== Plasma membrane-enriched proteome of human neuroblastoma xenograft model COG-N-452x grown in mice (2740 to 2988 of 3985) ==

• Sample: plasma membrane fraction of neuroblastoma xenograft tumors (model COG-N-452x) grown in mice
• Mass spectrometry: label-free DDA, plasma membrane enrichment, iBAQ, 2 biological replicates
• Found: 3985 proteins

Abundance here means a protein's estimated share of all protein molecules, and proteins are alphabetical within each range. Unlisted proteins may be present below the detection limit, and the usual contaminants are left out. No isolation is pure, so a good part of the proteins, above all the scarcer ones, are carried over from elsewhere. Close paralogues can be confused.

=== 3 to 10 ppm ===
gene	accession	protein_name	known_location
ACBD6	Q9BR61	Acyl-CoA-binding domain-containing protein 6	cytoplasm and nucleus
ADAM9	Q13443	Disintegrin and metalloproteinase domain-containing protein 9	cell membrane and secreted
AHCYL2	Q96HN2	Adenosylhomocysteinase 3	cytoplasm and microsome
AKAP1	Q92667	A-kinase anchor protein 1, mitochondrial	mitochondrion
AKAP8	O43823	A-kinase anchor protein 8	nucleus and nucleolus
ALG10B/ALG10	Q5I7T1	Dol-P-Glc:Glc(2)Man(9)GlcNAc(2)-PP-Dol alpha-1,2-glucosyltransferase	endoplasmic reticulum
ALG6	Q9Y672	Dolichyl pyrophosphate Man9GlcNAc2 alpha-1,3-glucosyltransferase	endoplasmic reticulum
AMPD2	Q01433	AMP deaminase 2	
ANO10	Q9NW15	Anoctamin-10	cell membrane
ARFGEF2	Q9Y6D5	Brefeldin A-inhibited guanine nucleotide-exchange protein 2	cytoplasm and membrane
ARHGEF2	Q92974	Rho guanine nucleotide exchange factor 2	cytoplasm and cytoskeleton
ARIH2	O95376	E3 ubiquitin-protein ligase ARIH2	nucleus and cytoplasm
ARL6IP4	Q66PJ3	ADP-ribosylation factor-like protein 6-interacting protein 4	nucleus and nucleolus
ARMH3	Q5T2E6	Armadillo-like helical domain-containing protein 3	Golgi and cytoplasm
ARV1	Q9H2C2	Protein ARV1	endoplasmic reticulum
ASNS	P08243	Asparagine synthetase [glutamine-hydrolyzing]	
BAG1	Q99933	BAG family molecular chaperone regulator 1	nucleus and cytoplasm
BCAP29	Q9UHQ4	B-cell receptor-associated protein 29	endoplasmic reticulum
BICD1	Q96G01	Protein bicaudal D homolog 1	Golgi
BMPR1A	P36894	Bone morphogenetic protein receptor type-1A	cell membrane and cell surface
BOP1	Q14137	Ribosome biogenesis protein BOP1	nucleus and nucleolus
BRIX1	Q8TDN6	Ribosome biogenesis protein BRX1 homolog	nucleus and nucleolus
BROX	Q5VW32	BRO1 domain-containing protein BROX	nucleus
C2CD2L	O14523	Phospholipid transfer protein C2CD2L	endoplasmic reticulum and cell membrane
C2CD5	Q86YS7	C2 domain-containing protein 5	cytoplasmic vesicle membrane and cytoplasm
CAB39	Q9Y376	Calcium-binding protein 39	cytoplasm
CALD1	Q05682	Caldesmon	cytoplasm and cytoskeleton
CASP3	P42574	Caspase-3	cytoplasm
CCDC85C	A6NKD9	Coiled-coil domain-containing protein 85C	cell junction and tight junction
CELSR2	Q9HCU4	Cadherin EGF LAG seven-pass G-type receptor 2	cell membrane
CEP170	Q5SW79	Centrosomal protein of 170 kDa	cytoplasm and cytoskeleton
CFAP20	Q9Y6A4	Cilia- and flagella-associated protein 20	nucleus and cytoplasm
CHIC2	Q9UKJ5	Cysteine-rich hydrophobic domain-containing protein 2	cell membrane and cytoplasmic vesicle
CHLSN	Q9BRJ6	Protein cholesin	secreted
CHN1	P15882	N-chimaerin	
CIAO1	O76071	Probable cytosolic iron-sulfur protein assembly protein CIAO1	cytoplasm
CLN3	Q13286	Battenin	lysosome and late endosome
CNNM2	Q9H8M5	Metal transporter CNNM2	cell membrane
CNOT1	A5YKK6	CCR4-NOT transcription complex subunit 1	cytoplasm and p-body
CNOT2	Q9NZN8	CCR4-NOT transcription complex subunit 2	cytoplasm and nucleus
CNOT3	O75175	CCR4-NOT transcription complex subunit 3	cytoplasm and nucleus
COASY	Q13057	Bifunctional coenzyme A synthase	cytoplasm and mitochondrion
COG8	Q96MW5	Conserved oligomeric Golgi complex subunit 8	Golgi
COMMD3	Q9UBI1	COMM domain-containing protein 3	cytoplasm and nucleus
CSNK1E	P49674	Casein kinase I isoform epsilon	cytoplasm and nucleus
CSRP2	Q16527	Cysteine and glycine-rich protein 2	nucleus
CXCR4	P61073	C-X-C chemokine receptor type 4	cell membrane and cell junction
CYFIP2	Q96F07	Cytoplasmic FMR1-interacting protein 2	cytoplasm and nucleus
DCPS	Q96C86	m7GpppX diphosphatase	cytoplasm and nucleus
DDX18	Q9NVP1	ATP-dependent RNA helicase DDX18	nucleus and nucleolus
DDX23	Q9BUQ8	Probable ATP-dependent RNA helicase DDX23	nucleus and chromosome
DNAAF10	Q96MX6	Dynein axonemal assembly factor 10	dynein axonemal particle
DNAJB6	O75190	DnaJ homolog subfamily B member 6	cytoplasm and perinuclear region
DNAJC11	Q9NVH1	DnaJ homolog subfamily C member 11	mitochondrion
DRG1	Q9Y295	Developmentally-regulated GTP-binding protein 1	nucleus and cytoplasm
DRG2	P55039	Developmentally-regulated GTP-binding protein 2	nucleus and cytoplasm
DTNB	O60941	Dystrobrevin beta	cytoplasm and postsynaptic density
EBNA1BP2	Q99848	Probable rRNA-processing protein EBP2	nucleus and nucleolus
EDC3	Q96F86	Enhancer of mRNA-decapping protein 3	cytoplasm and p-body
EFR3B	Q9Y2G0	Protein EFR3 homolog B	cell membrane and cytoplasm
EIF4B	P23588	Eukaryotic translation initiation factor 4B	
EIF5B	O60841	Eukaryotic translation initiation factor 5B	cytoplasm
ELP1	O95163	Elongator complex protein 1	cytoplasm and nucleus
EPHB3	P54753	Ephrin type-B receptor 3	cell membrane and cell projection
EPS15L1	Q9UBC2	Epidermal growth factor receptor substrate 15-like 1	cell membrane and nucleus
EXOC4	Q96A65	Exocyst complex component 4	midbody and midbody ring
EYA4	O95677	Protein phosphatase EYA4	cytoplasm and nucleus
F8A1	P23610	40-kDa huntingtin-associated protein	cytoplasm and nucleus
FAM107B	Q9H098	Protein FAM107B	
FAM114A2	Q9NRY5	Protein FAM114A2	
FAM118B	Q9BPY3	Protein FAM118B	nucleus and cajal body
FANCI	Q9NVI1	Fanconi anemia group I protein	nucleus and cytoplasm
FBLL1	A6NHQ2	RNA 2'-O-methyltransferase FBLL1	nucleus and nucleolus
FBXO17	Q96EF6	F-box only protein 17	
FDPS	P14324	Farnesyl pyrophosphate synthase	cytoplasm
FGFR1OP2	Q9NVK5	FGFR1 oncogene partner 2	cytoplasm
FSD1L	Q9BXM9	FSD1-like protein	
FUBP1	Q96AE4	Far upstream element-binding protein 1	nucleus
G3BP2	Q9UN86	Ras GTPase-activating protein-binding protein 2	cytoplasm and stress granule
G6PD	P11413	Glucose-6-phosphate 1-dehydrogenase	cytoplasm and cytosol
GAA	P10253	Lysosomal alpha-glucosidase	lysosome
GABRA3	P34903	Gamma-aminobutyric acid receptor subunit alpha-3	postsynaptic cell membrane and cell membrane
GALK1	P51570	Galactokinase	
GCFC2	P16383	Intron Large complex component GCFC2	nucleus and nucleoplasm
GGA1	Q9UJY5	ADP-ribosylation factor-binding protein GGA1	Golgi and endosome membrane
GGCT	O75223	Gamma-glutamylcyclotransferase	
GPC4	O75487	Glypican-4	cell membrane and secreted
GPD1L	Q8N335	Glycerol-3-phosphate dehydrogenase 1-like protein	cytoplasm
GRIPAP1	Q4V328	GRIP1-associated protein 1	early endosome membrane and recycling endosome membrane
GRK3	P35626	G protein-coupled receptor kinase 3	postsynapse and presynapse
GSTT2B/GSTT2	P0CG30	Glutathione S-transferase theta-2B	cytoplasm and cytosol
GTF2F1	P35269	General transcription factor IIF subunit 1	nucleus
GTF2F2	P13984	General transcription factor IIF subunit 2	nucleus
GTF3C2	Q8WUA4	General transcription factor 3C polypeptide 2	nucleus
GTF3C4	Q9UKN8	General transcription factor 3C polypeptide 4	nucleus
HCCS	P53701	Holocytochrome c-type synthase	mitochondrion and membrane
HCFC1	P51610	Host cell factor 1	cytoplasm and nucleus
HDAC6	Q9UBN7	Protein deacetylase HDAC6	cytoplasm and cytoskeleton
HDGFL2	Q7Z4V5	Hepatoma-derived growth factor-related protein 2	nucleus and cytoplasm
HIBADH	P31937	3-hydroxyisobutyrate dehydrogenase, mitochondrial	mitochondrion
HIF1AN	Q9NWT6	Hypoxia-inducible factor 1-alpha inhibitor	nucleus and cytoplasm
HNRNPDL	O14979	Heterogeneous nuclear ribonucleoprotein D-like	nucleus and cytoplasm
HPCA	P84074	Neuron-specific calcium-binding protein hippocalcin	cytoplasm and cytosol
HSD17B7	P56937	3-keto-steroid reductase/17-beta-hydroxysteroid dehydrogenase 7	endoplasmic reticulum
HSDL1	Q3SXM5	Inactive hydroxysteroid dehydrogenase-like protein 1	mitochondrion
HVCN1	Q96D96	Voltage-gated hydrogen channel 1	cell membrane and apical cell membrane
IGF2R	P11717	Cation-independent mannose-6-phosphate receptor	Golgi and endosome membrane
IGFBP7	Q16270	Insulin-like growth factor-binding protein 7	secreted
IRF2BPL	Q9H1B7	Probable E3 ubiquitin-protein ligase IRF2BPL	nucleus
ITGA3	P26006	Integrin alpha-3	cell membrane and cell projection
JPH4	Q96JJ6	Junctophilin-4	cell membrane and endoplasmic reticulum
KCNQ5	Q9NR82	Potassium voltage-gated channel subfamily KQT member 5	cell membrane
KIF26B	Q2KJY2	Kinesin-like protein KIF26B	cytoplasm and cytoskeleton
KIFBP	Q96EK5	KIF-binding protein	cytoplasm and cytoskeleton
KLC2	Q9H0B6	Kinesin light chain 2	cytoplasm and cytoskeleton
KLHL13	Q9P2N7	Kelch-like protein 13	
KPNA6/KPNA5	O60684	Importin subunit alpha-7	
LASP1	Q14847	LIM and SH3 domain protein 1	cytoplasm and cell cortex
LRRC47	Q8N1G4	Leucine-rich repeat-containing protein 47	
MAN2A2	P49641	Alpha-mannosidase 2x	Golgi
MAP1S	Q66K74	Microtubule-associated protein 1S	nucleus and cytoplasm
MFN1	Q8IWA4	Mitofusin-1	mitochondrion and cytoplasm
MIA2	Q96PC5	Melanoma inhibitory activity protein 2	endoplasmic reticulum
MICAL1	Q8TDZ2	[F-actin]-monooxygenase MICAL1	cytoplasm and cytoskeleton
MLH1	P40692	DNA mismatch repair protein Mlh1	nucleus and chromosome
MORF4L1	Q9UBU8	Mortality factor 4-like protein 1	nucleus
MRPL14	Q6P1L8	Large ribosomal subunit protein uL14m	mitochondrion
MRPL21	Q7Z2W9	Large ribosomal subunit protein bL21m	mitochondrion
MRPL22	Q9NWU5	Large ribosomal subunit protein uL22m	mitochondrion
MRPL55	Q7Z7F7	Large ribosomal subunit protein mL55	mitochondrion
MRPL9	Q9BYD2	Large ribosomal subunit protein bL9m	mitochondrion
MRPS30	Q9NP92	Large ribosomal subunit protein mL65	mitochondrion
MRPS35	P82673	Small ribosomal subunit protein mS35	mitochondrion
MTFP1	Q9UDX5	Mitochondrial fission process protein 1	mitochondrion
MYD88	Q99836	Myeloid differentiation primary response protein MyD88	cytoplasm and nucleus
MYG1	Q9HB07	MYG1 exonuclease	nucleus and nucleoplasm
NETO2	Q8NC67	Neuropilin and tolloid-like protein 2	membrane
NHERF2	Q15599	Na(+)/H(+) exchange regulatory cofactor NHE-RF2	endomembrane system and nucleus
NLGN2	Q8NFZ4	Neuroligin-2	cell membrane and postsynaptic cell membrane
NOSIP	Q9Y314	Nitric oxide synthase-interacting protein	cytoplasm and nucleus
NSUN2	Q08J23	RNA cytosine C(5)-methyltransferase NSUN2	nucleus and nucleolus
NTPCR	Q9BSD7	Cancer-related nucleoside-triphosphatase	
NUBP1	P53384	Cytosolic Fe-S cluster assembly factor NUBP1	cytoplasm and nucleus
NUDCD1	Q96RS6	NudC domain-containing protein 1	cytoplasm and nucleus
NUP214	P35658	Nuclear pore complex protein Nup214	nucleus and nuclear pore complex
OGDH	Q02218	2-oxoglutarate dehydrogenase complex component E1	mitochondrion and nucleus
OGT	O15294	UDP-N-acetylglucosamine--peptide N-acetylglucosaminyltransferase 110 kDa subunit	nucleus and cytoplasm
OSTM1	Q86WC4	Osteopetrosis-associated transmembrane protein 1	lysosome
OXA1L	Q15070	Mitochondrial inner membrane protein OXA1L	mitochondrion
P3H4	Q92791	Endoplasmic reticulum protein SC65	endoplasmic reticulum
PCDHB11	Q9Y5F2	Protocadherin beta-11	cell membrane
PCNP	Q8WW12	PEST proteolytic signal-containing nuclear protein	nucleus
PEX14	O75381	Peroxisomal membrane protein PEX14	peroxisome
POLN	Q7Z5Q5	DNA polymerase nu	nucleus
POLR3A	O14802	DNA-directed RNA polymerase III subunit RPC1	nucleus and cytoplasm
POPDC1	Q8NE79	Popeye domain-containing protein 1	lateral cell membrane and cell junction
PPP1R2B/PPP1R2	Q6NXS1	Protein phosphatase inhibitor 2 family member B	
PPP2R5C	Q13362	Serine/threonine-protein phosphatase 2A 56 kDa regulatory subunit gamma isoform	nucleus and chromosome
PPP6C	O00743	Serine/threonine-protein phosphatase 6 catalytic subunit	mitochondrion and cytoplasm
PREPL	Q4J6C6	Prolyl endopeptidase-like	cytoplasm and cytosol
PRKAA1	Q13131	5'-AMP-activated protein kinase catalytic subunit alpha-1	cytoplasm and nucleus
PRKX	P51817	cAMP-dependent protein kinase catalytic subunit PRKX	cytoplasm and nucleus
PRPF8	Q6P2Q9	Pre-mRNA-processing-splicing factor 8	nucleus
PTGR1	Q14914	Prostaglandin reductase 1	cytoplasm
RAB15	P59190	Ras-related protein Rab-15	cell membrane
RAB3GAP1	Q15042	Rab3 GTPase-activating protein catalytic subunit	cytoplasm and endoplasmic reticulum
RBM14	Q96PK6	RNA-binding protein 14	nucleus and nucleolus
RBM22	Q9NW64	Pre-mRNA-splicing factor RBM22	nucleus and cytoplasm
RBM4	Q9BWF3	RNA-binding protein 4	nucleus and nucleolus
RHOU	Q7L0Q8	Rho-related GTP-binding protein RhoU	cell membrane and Golgi
RPAP3	Q9H6T3	RNA polymerase II-associated protein 3	
RPS6KA3	P51812	Ribosomal protein S6 kinase alpha-3	nucleus and cytoplasm
SAFB	Q15424	Scaffold attachment factor B1	nucleus
SEC24C	P53992	Protein transport protein Sec24C	cytoplasmic vesicle and copii-coated vesicle membrane
SETD3	Q86TU7	Actin-histidine N-methyltransferase	cytoplasm and nucleus
SEZ6	Q53EL9	Seizure protein 6 homolog	cell membrane
SF3B2	Q13435	Splicing factor 3B subunit 2	nucleus
SGPP1	Q9BX95	Sphingosine-1-phosphate phosphatase 1	endoplasmic reticulum and cell membrane
SH3BGRL	O75368	Adapter SH3BGRL	cytoplasm and cytosol
SLC12A4	Q9UP95	Solute carrier family 12 member 4	cell membrane
SLC12A6	Q9UHW9	Solute carrier family 12 member 6	cell membrane and basolateral cell membrane
SLC16A2	P36021	Monocarboxylate transporter 8	cell membrane and apical cell membrane
SLC20A1	Q8WUM9	Sodium-dependent phosphate transporter 1	cell membrane
SLC27A3	Q5K4L6	Long-chain fatty acid transport protein 3	mitochondrion
SLC2A8	Q9NY64	Solute carrier family 2, facilitated glucose transporter member 8	cell membrane and cytoplasmic vesicle membrane
SLC36A4	Q6YBV0	Neutral amino acid uniporter 4	lysosome
SLC39A11	Q8N1S5	Zinc transporter ZIP11	cell membrane and nucleus
SLC44A2	Q8IWA5	Choline transporter-like protein 2	cell membrane and mitochondrion
SMAD2	Q15796	Mothers against decapentaplegic homolog 2	cytoplasm and nucleus
SMARCA4	P51532	SWI/SNF-related matrix-associated actin-dependent regulator of chromatin subfamily A member 4	nucleus
SMARCE1	Q969G3	SWI/SNF-related matrix-associated actin-dependent regulator of chromatin subfamily E member 1	nucleus
SMPD2	O60906	Sphingomyelin phosphodiesterase 2	cell membrane
SNAP29	O95721	Synaptosomal-associated protein 29	cytoplasm and Golgi
SNX17	Q15036	Sorting nexin-17	cytoplasm and early endosome
SNX27	Q96L92	Sorting nexin-27	early endosome membrane and cytoplasm
SPAG7	O75391	Sperm-associated antigen 7	nucleus
SPRED2	Q7Z698	Sprouty-related, EVH1 domain-containing protein 2	cell membrane and cytoplasmic vesicle
SPTA1	P02549	Spectrin alpha chain, erythrocytic 1	cytoplasm and cytoskeleton
SREBF2	Q12772	Sterol regulatory element-binding protein 2	endoplasmic reticulum and Golgi
SRRT	Q9BXP5	Serrate RNA effector molecule homolog	nucleus and nucleoplasm
ST3GAL6	Q9Y274	Type 2 lactosamine alpha-2,3-sialyltransferase	Golgi
ST8SIA3	O43173	Alpha-N-acetylneuraminate alpha-2,8-sialyltransferase ST8SIA3	Golgi
STOML1	Q9UBI4	Stomatin-like protein 1	membrane and late endosome membrane
STRN	O43815	Striatin	cytoplasm and membrane
STX17	P56962	Syntaxin-17	endoplasmic reticulum and smooth endoplasmic reticulum membrane
SYMPK	Q92797	Symplekin	cytoplasm and cytoskeleton
SYT17	Q9BSW7	Synaptotagmin-17	membrane
TANC2	Q9HCD6	Protein TANC2	cell projection and dendritic spine
TBC1D13	Q9NVG8	TBC1 domain family member 13	membrane and cytoplasm
TBCE	Q15813	Tubulin-specific chaperone E	cytoplasm and cytoskeleton
TCEA1	P23193	Transcription elongation factor A protein 1	nucleus
TCEAL5	Q5H9L2	Transcription elongation factor A protein-like 5	nucleus
TFAP2A/TFAP2E/TFAP2B	P05549	Transcription factor AP-2-alpha	nucleus
THOP1	P52888	Thimet oligopeptidase	cytoplasm
TK1	P04183	Thymidine kinase, cytosolic	cytoplasm
TLCD3B	Q71RH2	Ceramide synthase	Golgi and endoplasmic reticulum
TMEM175	Q9BSA9	Endosomal/lysosomal proton channel TMEM175	endosome membrane and lysosome
TOR2A	Q5JU69	Torsin-2A	endoplasmic reticulum
TP53I3	Q53FA7	Quinone oxidoreductase PIG3	
TPP1	O14773	Tripeptidyl-peptidase 1	lysosome and melanosome
TRAM1	Q15629	Translocating chain-associated membrane protein 1	endoplasmic reticulum
TRAPPC10	P48553	Trafficking protein particle complex subunit 10	Golgi
TRMT1	Q9NXH9	tRNA (guanine(26)-N(2))-dimethyltransferase	mitochondrion and nucleus
TSPAN6	O43657	Tetraspanin-6	membrane
TTC17	Q96AE7	Tetratricopeptide repeat protein 17	cytoplasm and cell membrane
TUBGCP3	Q96CW5	Gamma-tubulin complex component 3	cytoplasm and cytoskeleton
TUSC3	Q13454	Dolichyl-diphosphooligosaccharide--protein glycosyltransferase subunit TUSC3	endoplasmic reticulum
UBAP2L	Q14157	Ubiquitin-associated protein 2-like	nucleus and chromosome
UBE2T	Q9NPD8	Ubiquitin-conjugating enzyme E2 T	nucleus
UBE2Z	Q9H832	Ubiquitin-conjugating enzyme E2 Z	cytoplasm and nucleus
UBE3A	Q05086	Ubiquitin-protein ligase E3A	cytoplasm and nucleus
UBR7	Q8N806	Putative E3 ubiquitin-protein ligase UBR7	
UBXN8	O00124	UBX domain-containing protein 8	endoplasmic reticulum
UFL1	O94874	E3 UFM1-protein ligase 1	endoplasmic reticulum and cytoplasm
UNC45A	Q9H3U1	Protein unc-45 homolog A	cytoplasm and perinuclear region
UROD	P06132	Uroporphyrinogen decarboxylase	cytoplasm and cytosol
USP10	Q14694	Ubiquitin carboxyl-terminal hydrolase 10	cytoplasm and nucleus
USP46	P62068	Ubiquitin carboxyl-terminal hydrolase 46	cytoplasm
USP9X	Q93008	Ubiquitin carboxyl-terminal hydrolase 9X	cytoplasm and cytosol
VAV2	P52735	Guanine nucleotide exchange factor VAV2	
VIPAS39	Q9H9C1	Spermatogenesis-defective protein 39 homolog	cytoplasm and cytoplasmic vesicle
VMA22	Q96NT0	Vacuolar ATPase assembly protein VMA22	endosome and lysosome
VPS26C	O14972	Vacuolar protein sorting-associated protein 26C	endosome
VPS33B	Q9H267	Vacuolar protein sorting-associated protein 33B	late endosome membrane and lysosome
WDR11	Q9BZH6	WD repeat-containing protein 11	cytoplasm and cytoskeleton
ZDHHC15	Q96MV8	Palmitoyltransferase ZDHHC15	Golgi and postsynaptic density
ZFPL1	O95159	Zinc finger protein-like 1	Golgi
ZNF512	Q96ME7	Zinc finger protein 512	nucleus
ZRANB2	O95218	Zinc finger Ran-binding domain-containing protein 2	nucleus